Title: PSMC2 26S proteasome regulatory subunit 7 in Felis catus [M3VV51]

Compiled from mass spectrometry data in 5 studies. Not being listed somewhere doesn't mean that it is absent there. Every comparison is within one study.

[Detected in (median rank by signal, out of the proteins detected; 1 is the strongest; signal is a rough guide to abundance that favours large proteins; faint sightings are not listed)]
- renal cortex: no. 300 of 2600 (1 study)
- renal medulla: no. 480 of 2400 (1 study)
- oocytes: no. 720 of 3200 (1 study)
- brain: no. 640 of 1300 (1 study)
- skeletal muscle: no. 800 of 2100 (1 study)
- blood serum: no. 750 of 1600 (1 study)
- connective tissue: no. 1100 of 1800 (1 study)